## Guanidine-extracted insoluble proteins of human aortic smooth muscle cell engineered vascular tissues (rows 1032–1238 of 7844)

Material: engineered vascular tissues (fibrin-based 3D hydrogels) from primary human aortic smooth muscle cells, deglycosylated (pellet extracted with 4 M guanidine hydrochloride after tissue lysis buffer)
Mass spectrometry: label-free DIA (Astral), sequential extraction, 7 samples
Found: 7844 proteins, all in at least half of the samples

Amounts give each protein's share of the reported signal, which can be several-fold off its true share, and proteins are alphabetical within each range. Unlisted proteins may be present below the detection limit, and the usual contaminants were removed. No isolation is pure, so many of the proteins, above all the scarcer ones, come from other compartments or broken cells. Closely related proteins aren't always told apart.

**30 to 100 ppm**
ABHD10, Palmitoyl-protein thioesterase ABHD10, mitochondrial
ABHD14B, Putative protein-lysine deacylase ABHD14B
ABI1, Abl interactor 1
ACAA1, 3-ketoacyl-CoA thiolase, peroxisomal
ACIN1, Apoptotic chromatin condensation inducer in the nucleus
ADAM9, Disintegrin and metalloproteinase domain-containing protein 9
ADD1, Alpha-adducin
ADSS2, Adenylosuccinate synthetase isozyme 2
AGFG1, Arf-GAP domain and FG repeat-containing protein 1
AGK, Acylglycerol kinase, mitochondrial
AGT, Angiotensinogen
AHCYL2, Adenosylhomocysteinase 3
ALDH1L1, Cytosolic 10-formyltetrahydrofolate dehydrogenase
ANP32B, Acidic leucine-rich nuclear phosphoprotein 32 family member B
ANTXR1, Anthrax toxin receptor 1
AP1B1, AP-1 complex subunit beta-1
AP3D1, AP-3 complex subunit delta-1
ARL1, ADP-ribosylation factor-like protein 1
BDH2, Dehydrogenase/reductase SDR family member 6
BLTP3A, Bridge-like lipid transfer protein family member 3A
BSG, Basigin
C4BPA, C4b-binding protein alpha chain
CACYBP, Calcyclin-binding protein
CAPZA2, F-actin-capping protein subunit alpha-2
CARS1, Cysteine--tRNA ligase, cytoplasmic
CAVIN3, Caveolae-associated protein 3
CCN2, CCN family member 2
CDC5L, Cell division cycle 5-like protein
COPS2, COP9 signalosome complex subunit 2
COPS4, COP9 signalosome complex subunit 4
COTL1, Coactosin-like protein
CPOX, Oxygen-dependent coproporphyrinogen-III oxidase, mitochondrial
CPQ, Carboxypeptidase Q
CPSF7, Cleavage and polyadenylation specificity factor subunit 7
CRAT, Carnitine O-acetyltransferase
CTBP1, C-terminal-binding protein 1
CTPS1, CTP synthase 1
CYFIP1, Cytoplasmic FMR1-interacting protein 1
DAZAP1, DAZ-associated protein 1
DCTN1, Dynactin subunit 1
DDX27, Probable ATP-dependent RNA helicase DDX27
DDX50, ATP-dependent RNA helicase DDX50
DNAJC10, DnaJ homolog subfamily C member 10
DPP3, Dipeptidyl peptidase 3
DPYSL3, Dihydropyrimidinase-related protein 3
DYNC1LI2, Cytoplasmic dynein 1 light intermediate chain 2
DYNLRB1, Dynein light chain roadblock-type 1
ECI2, Enoyl-CoA delta isomerase 2
EEF1E1, Eukaryotic translation elongation factor 1 epsilon-1
EFEMP1, EGF-containing fibulin-like extracellular matrix protein 1
EIF3G, Eukaryotic translation initiation factor 3 subunit G
ESYT2, Extended synaptotagmin-2
FAF2, FAS-associated factor 2
FAM120A, Constitutive coactivator of PPAR-gamma-like protein 1
FGL1, Fibrinogen-like protein 1
FHL1, Four and a half LIM domains protein 1
FKBP4, Peptidyl-prolyl cis-trans isomerase FKBP4
FLII, Protein flightless-1 homolog
FLOT2, Flotillin-2
FTSJ3, pre-rRNA 2'-O-ribose RNA methyltransferase FTSJ3
G3BP2, Ras GTPase-activating protein-binding protein 2
GAA, Lysosomal alpha-glucosidase
GALNT1, Polypeptide N-acetylgalactosaminyltransferase 1
GFUS, GDP-L-fucose synthase
GLRX, Glutaredoxin-1
GLS, Glutaminase kidney isoform, mitochondrial
GLUD1, Glutamate dehydrogenase 1, mitochondrial
GMPPA, Mannose-1-phosphate guanylyltransferase regulatory subunit alpha
GNA13, Guanine nucleotide-binding protein subunit alpha-13
GNL2, Nucleolar GTP-binding protein 2
GOLT1B, Vesicle transport protein GOT1B
GORASP2, Golgi reassembly-stacking protein 2
GPI, Glucose-6-phosphate isomerase
GPS1, COP9 signalosome complex subunit 1
GRHPR, Glyoxylate reductase/hydroxypyruvate reductase
GRPEL1, GrpE protein homolog 1, mitochondrial
GSPT1, Eukaryotic peptide chain release factor GTP-binding subunit ERF3A
GSR, Glutathione reductase, mitochondrial
H1-1, Histone H1.1
HEATR1, HEAT repeat-containing protein 1
HIBCH, 3-hydroxyisobutyryl-CoA hydrolase, mitochondrial
HLA-C, HLA class I histocompatibility antigen, C alpha chain
HSPH1, Heat shock protein 105 kDa
IDH3A, Isocitrate dehydrogenase [NAD] subunit alpha, mitochondrial
IGF2BP2, Insulin-like growth factor 2 mRNA-binding protein 2
IL33, Interleukin-33
ITGA2, Integrin alpha-2
ITGB1, Integrin beta-1
ITPR3, Inositol 1,4,5-trisphosphate-gated calcium channel ITPR3
IVD, Isovaleryl-CoA dehydrogenase, mitochondrial
KRT18, Keratin, type I cytoskeletal 18
LAMTOR2, Ragulator complex protein LAMTOR2
LAMTOR4, Ragulator complex protein LAMTOR4
LPP, Lipoma-preferred partner
LRP10, Low-density lipoprotein receptor-related protein 10
LSM3, U6 snRNA-associated Sm-like protein LSm3
MAGOH, Protein mago nashi homolog
MAP1A, Microtubule-associated protein 1A
MAP2K2, Dual specificity mitogen-activated protein kinase kinase 2
MAPKAPK2, MAP kinase-activated protein kinase 2
MAT2A, S-adenosylmethionine synthase isoform type-2
MLEC, Malectin
MPRIP, Myosin phosphatase Rho-interacting protein
MRPL24, Large ribosomal subunit protein uL24m
MRPL58, Large ribosomal subunit protein mL62
MRPS28, Small ribosomal subunit protein bS1m
MT-ATP6, ATP synthase F(0) complex subunit a
MTHFD1L, Monofunctional C1-tetrahydrofolate synthase, mitochondrial
MYBBP1A, Myb-binding protein 1A
MYDGF, Myeloid-derived growth factor
NAA15, N-alpha-acetyltransferase 15, NatA auxiliary subunit
NCEH1, Neutral cholesterol ester hydrolase 1
NDRG1, Protein NDRG1
NDUFS2, NADH dehydrogenase [ubiquinone] iron-sulfur protein 2, mitochondrial
NDUFS3, NADH dehydrogenase [ubiquinone] iron-sulfur protein 3, mitochondrial
NECAP2, Adaptin ear-binding coat-associated protein 2
NIT2, Omega-amidase NIT2
NOP2, 28S rRNA (cytosine(4447)-C(5))-methyltransferase
NPLOC4, Nuclear protein localization protein 4 homolog
NSDHL, Sterol-4-alpha-carboxylate 3-dehydrogenase, decarboxylating
NUP153, Nuclear pore complex protein Nup153
NUP54, Nucleoporin p54
NUP93, Nuclear pore complex protein Nup93
OTUB1, Ubiquitin thioesterase OTUB1
PAK2, Serine/threonine-protein kinase PAK 2
PARP1, Poly [ADP-ribose] polymerase 1
PC, Pyruvate carboxylase, mitochondrial
PCNA, Proliferating cell nuclear antigen
PDLIM1, PDZ and LIM domain protein 1
PEPD, Xaa-Pro dipeptidase
PFKM, ATP-dependent 6-phosphofructokinase, muscle type
PHLDB1, Pleckstrin homology-like domain family B member 1
PHPT1, 14 kDa phosphohistidine phosphatase
PIP4P2, Type 2 phosphatidylinositol 4,5-bisphosphate 4-phosphatase
PITRM1, Presequence protease, mitochondrial
PMPCB, Mitochondrial-processing peptidase subunit beta
POGLUT3, Protein O-glucosyltransferase 3
POLR2B, DNA-directed RNA polymerase II subunit RPB2
POTEI, POTE ankyrin domain family member I
PPFIBP1, Liprin-beta-1
PPIG, Peptidyl-prolyl cis-trans isomerase G
PPP1R18, Phostensin
PPP2R1A, Serine/threonine-protein phosphatase 2A 65 kDa regulatory subunit A alpha isoform
PPP3CA, Protein phosphatase 3 catalytic subunit alpha
PRAF2, PRA1 family protein 2
PRCP, Lysosomal Pro-X carboxypeptidase
PRKAA1, 5'-AMP-activated protein kinase catalytic subunit alpha-1
PRKCA, Protein kinase C alpha type
PRMT1, Protein arginine N-methyltransferase 1
PRPF31, U4/U6 small nuclear ribonucleoprotein Prp31
PRPS1, Ribose-phosphate pyrophosphokinase 1
PRR14, Proline-rich protein 14
PRSS23, Serine protease 23
PSMD6, 26S proteasome non-ATPase regulatory subunit 6
PTX3, Pentraxin-related protein PTX3
PYCR1, Pyrroline-5-carboxylate reductase 1, mitochondrial
RAB27B, Ras-related protein Rab-27B
RABL3, Rab-like protein 3
RANBP1, Ran-specific GTPase-activating protein
RBBP7, Histone-binding protein RBBP7
RBM4B, RNA-binding protein 4B
RBMS1, RNA-binding motif, single-stranded-interacting protein 1
RCC2, Protein RCC2
RPS5, Small ribosomal subunit protein uS7
SACM1L, Phosphatidylinositol-3-phosphatase SAC1
SAFB2, Scaffold attachment factor B2
SAP18, Histone deacetylase complex subunit SAP18
SCARB2, Lysosome membrane protein 2
SEC11A, Signal peptidase complex catalytic subunit SEC11A
SEPTIN10, Septin-10
SERPINA3, Alpha-1-antichymotrypsin
SF3A2, Splicing factor 3A subunit 2
SF3A3, Splicing factor 3A subunit 3
SRP68, Signal recognition particle subunit SRP68
SSB, Lupus La protein
STIP1, Stress-induced-phosphoprotein 1
STRAP, Serine-threonine kinase receptor-associated protein
STXBP3, Syntaxin-binding protein 3
SUN1, SUN domain-containing protein 1
SUPT16H, FACT complex subunit SPT16
SYPL1, Synaptophysin-like protein 1
TBL2, Transducin beta-like protein 2
TCIRG1, V-type proton ATPase 116 kDa subunit a 3
TES, Testin
TFPI2, Tissue factor pathway inhibitor 2
TJP2, Tight junction protein 2
TKT, Transketolase
TM9SF2, Transmembrane 9 superfamily member 2
TMED5, Transmembrane emp24 domain-containing protein 5
TMEM165, Putative divalent cation/proton antiporter TMEM165
TOLLIP, Toll-interacting protein
TOMM40, Mitochondrial import receptor subunit TOM40 homolog
TWF1, Twinfilin-1
UBE2I, SUMO-conjugating enzyme UBC9
UBE2N, Ubiquitin-conjugating enzyme E2 N
USP9X, Ubiquitin carboxyl-terminal hydrolase 9X
VBP1, Prefoldin subunit 3
VTA1, Vacuolar protein sorting-associated protein VTA1 homolog
WDFY1, WD repeat and FYVE domain-containing protein 1
WDR12, Ribosome biogenesis protein WDR12
WLS, Protein wntless homolog
XPO1, Exportin-1
YBX1, Y-box-binding protein 1
YKT6, Synaptobrevin homolog YKT6
YLPM1, YLP motif-containing protein 1
ZNF326, DBIRD complex subunit ZNF326
ZNF638, Zinc finger protein 638